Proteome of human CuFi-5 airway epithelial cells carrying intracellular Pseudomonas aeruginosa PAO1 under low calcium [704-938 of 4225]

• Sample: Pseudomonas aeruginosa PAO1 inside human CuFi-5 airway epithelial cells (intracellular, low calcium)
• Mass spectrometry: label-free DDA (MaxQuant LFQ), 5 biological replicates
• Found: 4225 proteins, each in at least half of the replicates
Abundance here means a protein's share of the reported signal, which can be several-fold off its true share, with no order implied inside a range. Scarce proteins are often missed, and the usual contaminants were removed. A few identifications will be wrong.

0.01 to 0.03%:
Symbol	Protein name	Organism
AHNAK2	Protein AHNAK2	Homo sapiens
AK2	Adenylate kinase 2, mitochondrial	Homo sapiens
ALDH2	Aldehyde dehydrogenase, mitochondrial	Homo sapiens
ALDH7A1	Alpha-aminoadipic semialdehyde dehydrogenase	Homo sapiens
ALDOC	Fructose-bisphosphate aldolase C	Homo sapiens
algC	Phosphomannomutase/phosphoglucomutase	Pseudomonas aeruginosa
ALYREF	THO complex subunit 4	Homo sapiens
ANXA1	Annexin A1	Homo sapiens
ARF4	ADP-ribosylation factor 4	Homo sapiens
argC	N-acetyl-gamma-glutamyl-phosphate reductase	Pseudomonas aeruginosa
argH	Argininosuccinate lyase	Pseudomonas aeruginosa
ASPH	Aspartyl/asparaginyl beta-hydroxylase	Homo sapiens
ATL3	Atlastin-3	Homo sapiens
ATP1B3	Sodium/potassium-transporting ATPase subunit beta-3	Homo sapiens
atpE	ATP synthase subunit c	Pseudomonas aeruginosa
B4DLN1	Mitochondrial dicarboxylate carrier	Homo sapiens
cc4	Cytochrome c4	Pseudomonas aeruginosa
CHCHD3	MICOS complex subunit MIC19	Homo sapiens
COLGALT1	Procollagen galactosyltransferase 1	Homo sapiens
COMT	Catechol O-methyltransferase	Homo sapiens
COX6C	Cytochrome c oxidase subunit 6C	Homo sapiens
CRYZ	Quinone oxidoreductase	Homo sapiens
CYB5B	Cytochrome b5 type B	Homo sapiens
CYCS	Cytochrome c	Homo sapiens
cysI	Sulfite reductase	Pseudomonas aeruginosa
cysNC	Bifunctional enzyme CysN/CysC	Pseudomonas aeruginosa
cysP	Thiosulfate-binding protein	Pseudomonas aeruginosa
davT	5-aminovalerate aminotransferase DavT	Pseudomonas aeruginosa
DBN1	Drebrin	Homo sapiens
dcd	dCTP deaminase	Pseudomonas aeruginosa
DDX39B	Spliceosome RNA helicase DDX39B	Homo sapiens
DECR1	2,4-dienoyl-CoA reductase [(3E)-enoyl-CoA-producing], mitochondrial	Homo sapiens
DEK	Protein DEK	Homo sapiens
der	GTPase Der	Pseudomonas aeruginosa
DHX30	ATP-dependent RNA helicase DHX30	Homo sapiens
DLD	Dihydrolipoyl dehydrogenase, mitochondrial	Homo sapiens
DPYSL2	Dihydropyrimidinase-related protein 2	Homo sapiens
ECHS1	Enoyl-CoA hydratase, mitochondrial	Homo sapiens
EIF5A/EIF5AL1	Eukaryotic translation initiation factor 5A-1	Homo sapiens
ERLIN2	Erlin-2	Homo sapiens
ESYT1	Extended synaptotagmin-1	Homo sapiens
ETFB	Electron transfer flavoprotein subunit beta	Homo sapiens
F3	Tissue factor	Homo sapiens
fadD1	Long-chain-fatty-acid--CoA ligase	Pseudomonas aeruginosa
FADS2	Acyl-CoA 6-desaturase	Homo sapiens
ffh	Signal recognition particle protein	Pseudomonas aeruginosa
FGFBP1	Fibroblast growth factor-binding protein 1	Homo sapiens
FH	Fumarate hydratase, mitochondrial	Homo sapiens
folD	Bifunctional protein FolD	Pseudomonas aeruginosa
fpvA	Ferripyoverdine receptor	Pseudomonas aeruginosa
FSCN1	Fascin	Homo sapiens
FTH1	Ferritin heavy chain	Homo sapiens
ftsA	Cell division protein FtsA	Pseudomonas aeruginosa
glmS	Glutamine--fructose-6-phosphate aminotransferase [isomerizing]	Pseudomonas aeruginosa
GLUD1	Glutamate dehydrogenase 1, mitochondrial	Homo sapiens
GNB2	Guanine nucleotide-binding protein G(I)/G(S)/G(T) subunit beta-2	Homo sapiens
HADHB	Trifunctional enzyme subunit beta, mitochondrial	Homo sapiens
hisA	1-(5-phosphoribosyl)-5-[(5-phosphoribosylamino)methylideneamino] imidazole-4-carboxamide isomerase	Pseudomonas aeruginosa
hisG	ATP phosphoribosyltransferase	Pseudomonas aeruginosa
hisZ	ATP phosphoribosyltransferase regulatory subunit	Pseudomonas aeruginosa
HK1	Hexokinase-1	Homo sapiens
HLA-C	HLA class I histocompatibility antigen, C alpha chain	Homo sapiens
HMGN1	Non-histone chromosomal protein HMG-14	Homo sapiens
HNRNPF	Heterogeneous nuclear ribonucleoprotein F	Homo sapiens
hom	Homoserine dehydrogenase	Pseudomonas aeruginosa
HSD17B10	3-hydroxyacyl-CoA dehydrogenase type-2	Homo sapiens
HSD17B12	Very-long-chain 3-oxoacyl-CoA reductase	Homo sapiens
HSD17B4	Peroxisomal multifunctional enzyme type 2	Homo sapiens
HSPA1B/HSPA1A	Heat shock 70 kDa protein 1B	Homo sapiens
ilvD	Dihydroxy-acid dehydratase	Pseudomonas aeruginosa
ilvH	Acetolactate synthase small subunit	Pseudomonas aeruginosa
IMMT	MICOS complex subunit MIC60	Homo sapiens
IPO7	Importin-7	Homo sapiens
ISG15	Ubiquitin-like protein ISG15	Homo sapiens
ITGA3	Integrin alpha-3	Homo sapiens
ITGB4	Integrin beta-4	Homo sapiens
kdsA	2-dehydro-3-deoxyphosphooctonate aldolase	Pseudomonas aeruginosa
KPNA2	Importin subunit alpha-1	Homo sapiens
leuB	3-isopropylmalate dehydrogenase	Pseudomonas aeruginosa
leuC	3-isopropylmalate dehydratase large subunit	Pseudomonas aeruginosa
lldP	L-lactate permease	Pseudomonas aeruginosa
LMAN1	Protein ERGIC-53	Homo sapiens
LMAN2	Vesicular integral-membrane protein VIP36	Homo sapiens
LMNB2	Lamin-B2	Homo sapiens
LRPPRC	Leucine-rich PPR motif-containing protein, mitochondrial	Homo sapiens
map	Methionine aminopeptidase	Pseudomonas aeruginosa
metF	Methylenetetrahydrofolate reductase	Pseudomonas aeruginosa
mexB	Multidrug resistance protein MexB	Pseudomonas aeruginosa
mliC	Membrane-bound lysozyme inhibitor of C-type lysozyme	Pseudomonas aeruginosa
mqo2	Probable malate:quinone oxidoreductase 2	Pseudomonas aeruginosa
mscL	Large-conductance mechanosensitive channel	Pseudomonas aeruginosa
MSN	Moesin	Homo sapiens
MT2A/MT1G	Metallothionein-2	Homo sapiens
MTCH2	Mitochondrial carrier homolog 2	Homo sapiens
MVP	Major vault protein	Homo sapiens
MYO1E	Unconventional myosin-Ie	Homo sapiens
NDUFS1	NADH-ubiquinone oxidoreductase 75 kDa subunit, mitochondrial	Homo sapiens
nirS	Nitrite reductase	Pseudomonas aeruginosa
NOLC1	Nucleolar and coiled-body phosphoprotein 1	Homo sapiens
nqrA	Na(+)-translocating NADH-quinone reductase subunit A	Pseudomonas aeruginosa
nuoC	NADH-quinone oxidoreductase subunit C/D	Pseudomonas aeruginosa
nuoI	NADH-quinone oxidoreductase subunit I	Pseudomonas aeruginosa
nusB	Transcription antitermination protein NusB	Pseudomonas aeruginosa
oprM	Outer membrane protein OprM	Pseudomonas aeruginosa
P4HA2	Prolyl 4-hydroxylase subunit alpha-2	Homo sapiens
PA0020	LysM domain-containing protein	Pseudomonas aeruginosa
PA0128	Protein YjdM	Pseudomonas aeruginosa
PA0165	Nucleoside-binding outer membrane protein	Pseudomonas aeruginosa
PA0277	Peptidase M48 domain-containing protein	Pseudomonas aeruginosa
PA0317	D-2-hydroxyglutarate dehydrogenase	Pseudomonas aeruginosa
PA0388	DUF4426 domain-containing protein	Pseudomonas aeruginosa
PA0449	HotDog ACOT-type domain-containing protein	Pseudomonas aeruginosa
PA0506	3-methylmercaptopropionyl-CoA dehydrogenase	Pseudomonas aeruginosa
PA0537	LemA family protein	Pseudomonas aeruginosa
PA0833	OmpA-like domain-containing protein	Pseudomonas aeruginosa
PA1171	Probable transglycolase	Pseudomonas aeruginosa
PA1341	Amino acid ABC transporter membrane protein	Pseudomonas aeruginosa
PA1458	Chemotaxis protein CheA	Pseudomonas aeruginosa
PA1750	Phospho-2-dehydro-3-deoxyheptonate aldolase	Pseudomonas aeruginosa
PA1772	Putative 4-hydroxy-4-methyl-2-oxoglutarate aldolase	Pseudomonas aeruginosa
PA2204	Probable binding protein component of ABC transporter	Pseudomonas aeruginosa
PA2575	Nitroreductase domain-containing protein	Pseudomonas aeruginosa
PA2582	ProQ/FinO domain-containing protein	Pseudomonas aeruginosa
PA2800	VacJ family lipoprotein	Pseudomonas aeruginosa
PA2983	Probable tolQ-type transport protein	Pseudomonas aeruginosa
PA3187	Probable ATP-binding component of ABC transporter	Pseudomonas aeruginosa
PA3611	Secreted protein	Pseudomonas aeruginosa
PA3729	Flotillin family protein	Pseudomonas aeruginosa
PA3731	PspA/IM30 family protein	Pseudomonas aeruginosa
PA3785	Copper chaperone PCu(A)C	Pseudomonas aeruginosa
PA4317	Transmembrane protein	Pseudomonas aeruginosa
PA4322	AAA+ ATPase domain-containing protein	Pseudomonas aeruginosa
PA4352	UspA domain-containing protein	Pseudomonas aeruginosa
PA4423	Penicillin-binding protein activator	Pseudomonas aeruginosa
PA4441	Z-ring associated protein G	Pseudomonas aeruginosa
PA4454	Mce/MlaD domain-containing protein	Pseudomonas aeruginosa
PA4461	Lipopolysaccharide export system ATP-binding protein LptB	Pseudomonas aeruginosa
PA4642	Aminopeptidase	Pseudomonas aeruginosa
PA4645	Probable purine/pyrimidine phosphoribosyl transferase	Pseudomonas aeruginosa
PA4675	Ferric aerobactin receptor	Pseudomonas aeruginosa
PA4753	Probable RNA-binding protein PA4753	Pseudomonas aeruginosa
PA5130	Rhodanese domain-containing protein	Pseudomonas aeruginosa
PA5217	Probable binding protein component of ABC iron transporter PA5217	Pseudomonas aeruginosa
PA5435	Probable transcarboxylase subunit	Pseudomonas aeruginosa
PA5505	Probable TonB-dependent receptor	Pseudomonas aeruginosa
panB2	3-methyl-2-oxobutanoate hydroxymethyltransferase 2	Pseudomonas aeruginosa
pctC	Methyl-accepting chemotaxis protein PctC	Pseudomonas aeruginosa
PDHB	Pyruvate dehydrogenase E1 component subunit beta, mitochondrial	Homo sapiens
pepP	Xaa-Pro aminopeptidase	Pseudomonas aeruginosa
pilG	Protein PilG	Pseudomonas aeruginosa
pilM	Type IV pilus inner membrane component PilM	Pseudomonas aeruginosa
pilN	Type IV pilus inner membrane component PilN	Pseudomonas aeruginosa
PPIE	Peptidyl-prolyl cis-trans isomerase E	Homo sapiens
PRDX4	Peroxiredoxin-4	Homo sapiens
prfB	Peptide chain release factor 2	Pseudomonas aeruginosa
PRKDC	DNA-dependent protein kinase catalytic subunit	Homo sapiens
PRPF19	Pre-mRNA-processing factor 19	Homo sapiens
PSMD11	26S proteasome non-ATPase regulatory subunit 11	Homo sapiens
PTPN1	Tyrosine-protein phosphatase non-receptor type 1	Homo sapiens
purE	N5-carboxyaminoimidazole ribonucleotide mutase	Pseudomonas aeruginosa
pyrC'	Dihydroorotase-like protein	Pseudomonas aeruginosa
pyrE	Orotate phosphoribosyltransferase	Pseudomonas aeruginosa
RAB10	Ras-related protein Rab-10	Homo sapiens
RAB2A	Ras-related protein Rab-2A	Homo sapiens
RAC2	Ras-related C3 botulinum toxin substrate 2	Homo sapiens
RACK1	Small ribosomal subunit protein RACK1	Homo sapiens
RAP1B/RAP1BL	Ras-related protein Rap-1b	Homo sapiens
RBBP4	Histone-binding protein RBBP4	Homo sapiens
rhlB	ATP-dependent RNA helicase RhlB	Pseudomonas aeruginosa
ribB	3,4-dihydroxy-2-butanone 4-phosphate synthase	Pseudomonas aeruginosa
ribD	Riboflavin biosynthesis protein RibD	Pseudomonas aeruginosa
rpe	Ribulose-phosphate 3-epimerase	Pseudomonas aeruginosa
RPL10	Ribosomal protein L10	Homo sapiens
RPL32	Large ribosomal subunit protein eL32	Homo sapiens
RPL34	Large ribosomal subunit protein eL34	Homo sapiens
RPL36	Large ribosomal subunit protein eL36	Homo sapiens
RPL5	Large ribosomal subunit protein uL18	Homo sapiens
RPLP1	Large ribosomal subunit protein P1	Homo sapiens
RPS10	Small ribosomal subunit protein eS10	Homo sapiens
RPS19	Small ribosomal subunit protein eS19	Homo sapiens
RPS24	Small ribosomal subunit protein eS24	Homo sapiens
RRBP1	Ribosome-binding protein 1	Homo sapiens
RTN3	Reticulon-3	Homo sapiens
S100A6	Protein S100-A6	Homo sapiens
sbp	Sulfate-binding protein	Pseudomonas aeruginosa
SCARB2	Lysosome membrane protein 2	Homo sapiens
SDHA	Succinate dehydrogenase [ubiquinone] flavoprotein subunit, mitochondrial	Homo sapiens
SEPTIN7	Septin-7	Homo sapiens
serC	Phosphoserine aminotransferase	Pseudomonas aeruginosa
SFN	14-3-3 protein sigma	Homo sapiens
SLC1A5	Neutral amino acid transporter B(0)	Homo sapiens
SLC25A11	Mitochondrial 2-oxoglutarate/malate carrier protein	Homo sapiens
SNRPA	U1 small nuclear ribonucleoprotein A	Homo sapiens
SNRPB/SNRPN	Small nuclear ribonucleoprotein-associated proteins B and B'	Homo sapiens
SNRPD2	Small nuclear ribonucleoprotein Sm D2	Homo sapiens
spoOJ	Probable chromosome-partitioning protein ParB	Pseudomonas aeruginosa
SRPRB	Signal recognition particle receptor subunit beta	Homo sapiens
SSR3	Translocon-associated protein subunit gamma	Homo sapiens
STOML2	Stomatin-like protein 2, mitochondrial	Homo sapiens
STT3A	Dolichyl-diphosphooligosaccharide--protein glycosyltransferase subunit STT3A	Homo sapiens
SUCLG2	Succinate--CoA ligase [GDP-forming] subunit beta, mitochondrial	Homo sapiens
TAGLN2	Transgelin-2	Homo sapiens
tatA	Sec-independent protein translocase protein TatA	Pseudomonas aeruginosa
TFRC	Transferrin receptor protein 1	Homo sapiens
thiG	Thiazole synthase	Pseudomonas aeruginosa
TMED7	Transmembrane emp24 domain-containing protein 7	Homo sapiens
TMPO	Lamina-associated polypeptide 2, isoform alpha	Homo sapiens
TMX1	Thioredoxin-related transmembrane protein 1	Homo sapiens
TNPO1	Transportin-1	Homo sapiens
tolB	Tol-Pal system protein TolB	Pseudomonas aeruginosa
tolR	Tol-Pal system protein TolR	Pseudomonas aeruginosa
TPD52L2	Tumor protein D54	Homo sapiens
tpiA	Triosephosphate isomerase	Pseudomonas aeruginosa
TPM4	Tropomyosin alpha-4 chain	Homo sapiens
TRAP1	Heat shock protein 75 kDa, mitochondrial	Homo sapiens
TRIM28	Transcription intermediary factor 1-beta	Homo sapiens
trpA	Tryptophan synthase alpha chain	Pseudomonas aeruginosa
trpS	Tryptophan--tRNA ligase	Pseudomonas aeruginosa
tssC1	Type VI secretion system sheath protein TssC1	Pseudomonas aeruginosa
TUBB6	Tubulin beta-6 chain	Homo sapiens
U2AF1	Splicing factor U2AF 35 kDa subunit	Homo sapiens
upp	Uracil phosphoribosyltransferase	Pseudomonas aeruginosa
UQCR10	Cytochrome b-c1 complex subunit 9	Homo sapiens
UQCRFS1/UQCRFS1P1	Cytochrome b-c1 complex subunit Rieske, mitochondrial	Homo sapiens
USP7	Ubiquitin carboxyl-terminal hydrolase 7	Homo sapiens
VAPB	Vesicle-associated membrane protein-associated protein B/C	Homo sapiens
VAT1	Synaptic vesicle membrane protein VAT-1 homolog	Homo sapiens
wbpE	UDP-2-acetamido-2-deoxy-3-oxo-D-glucuronate aminotransferase	Pseudomonas aeruginosa
wbpG	LPS biosynthesis protein WbpG	Pseudomonas aeruginosa
XPO1	Exportin-1	Homo sapiens
XRCC5	X-ray repair cross-complementing protein 5	Homo sapiens
XRCC6	X-ray repair cross-complementing protein 6	Homo sapiens
yidC	Membrane protein insertase YidC	Pseudomonas aeruginosa
zipA	Cell division protein ZipA	Pseudomonas aeruginosa
zwf	Glucose-6-phosphate 1-dehydrogenase	Pseudomonas aeruginosa